# Arabidopsis thaliana Probable disease resistance protein At5g45510 (At5g45510)

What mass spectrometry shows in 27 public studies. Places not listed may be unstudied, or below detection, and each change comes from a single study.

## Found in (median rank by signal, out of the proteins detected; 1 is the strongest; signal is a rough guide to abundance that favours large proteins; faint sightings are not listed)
root	no. 1200 of 5700 (6 studies, 960 to 2000)
shoot	no. 1700 of 6000 (3 studies, 870 to 2600)
seedling	no. 2100 of 5400 (8 studies, middle half 1700 to 2700)
leaf	no. 2200 of 4300 (1 study)
whole plant	no. 2800 of 4600 (5 studies, 2100 to 4200)

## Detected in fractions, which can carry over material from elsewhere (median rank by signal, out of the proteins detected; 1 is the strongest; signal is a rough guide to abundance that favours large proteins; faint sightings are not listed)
root, plasma membrane	no. 800 of 4800 (1 study)

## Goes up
leaves of 28-day-old Arabidopsis thaliana plants | pNHP1 line vs wild type | 4.1x (n=3)
leaves of 28-day-old Arabidopsis thaliana plants | pNHP2 line vs wild type | 4.1x (n=3)
rosettes of Arabidopsis thaliana Col-0 plants grown in 12 h light/12 h dark | lhy cca1 mutant vs wild type, both at 15 min twilight | 1.7x (n=4)
whole Arabidopsis thaliana plants | var1-1 mutant vs wild type, under cold stress at 12 °C | 5x (n=3)
shoots of 14-day-old Arabidopsis thaliana seedlings grown on MS Gelzan plates | proUBQ10::sfGFP-MfnG (OMY-producing) vs wild type | 2.2x (n=3)

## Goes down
whole seedlings of Arabidopsis thaliana Col-0 grown 3 days in the dark | 24 h white light vs 0 h (etiolated) | 1.7x (n=3)
whole seedlings of Arabidopsis thaliana Col-0 grown 3 days in the dark | 48 h white light vs 0 h (etiolated) | 2.3x (n=3)
whole seedlings of Arabidopsis thaliana Col-0 grown 3 days in the dark | 72 h white light vs 0 h (etiolated) | 3.5x (n=3)
whole seedlings of Arabidopsis thaliana Col-0 grown 3 days in the dark | 96 h white light vs 0 h (etiolated) | 3x (n=3)

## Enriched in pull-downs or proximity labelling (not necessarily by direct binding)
anti-GFP pull-downs from leaves of adult Arabidopsis thaliana plants inoculated with Pseudomonas syringae pv. tomato DC3000 hrcC- | YFP-RH3 pull-down vs untransformed control, Pst DC3000 hrcC- inoculated | 3.5x (n=3)
streptavidin pull-downs from biotin-treated rhm1-1 mutant seedlings expressing TurboID-YFP-LTI6b vs streptavidin pull-downs from biotin-treated rhm1-1 mutant seedlings without TurboID construct | TurboID-YFP-LTI6b pull-down vs untagged rhm1-1 background | 4.7x (n=3)

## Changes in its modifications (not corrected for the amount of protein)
K304 ubiquitination (K-ε-GG) (Q8VZC7): 10-day-old Arabidopsis thaliana seedlings | dexamethasone (10 µM, 6 h, VND7 induction) vs mock, in VND7-VP16-GR line | 2x lower (n=4)